**MRG domain binding protein (Mrgbp), Rattus norvegicus**

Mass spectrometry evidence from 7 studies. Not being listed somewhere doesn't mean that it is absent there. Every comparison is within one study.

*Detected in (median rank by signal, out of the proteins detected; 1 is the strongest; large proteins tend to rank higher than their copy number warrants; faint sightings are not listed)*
• testis	rank 2200 of 5600 (1 study)
• spermatocytes	rank 2000 of 4300 (1 study)
• cultured neuronal cells	rank 2500 of 6300 (1 study)
• spermatids	rank 2300 of 4200 (1 study)
• Sertoli cells	rank 2400 of 4400 (1 study)
• PC12 cells	rank 2700 of 3900 (1 study)
• INS-1E cells	rank 5300 of 10000 (1 study)

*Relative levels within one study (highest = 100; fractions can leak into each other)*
• testis 100, lung 28, kidney 15
• fractions of INS-1E cells: membranes 100, whole 39, nucleus 31, cytoplasm 13

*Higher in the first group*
• 3D spheroid culture vs 2D monolayer culture, in primary cells from DMBA-induced mammary tumours of female Wistar rats, expanded in culture: 1.8-fold (n=5)

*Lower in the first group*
• NHE6 knockout vs wild type, in hippocampus of 8.5-month-old male rats: 1.6-fold (n=7)

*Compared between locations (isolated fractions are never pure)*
• cytoplasm vs total lysate, in Rattus norvegicus INS-1E cells: 4.8-fold lower (n=3)
• membrane fraction vs total lysate, in Rattus norvegicus INS-1E cells: 2-fold higher (n=3)
• testis vs kidney, in Rattus norvegicus: 6.9-fold higher (n=4)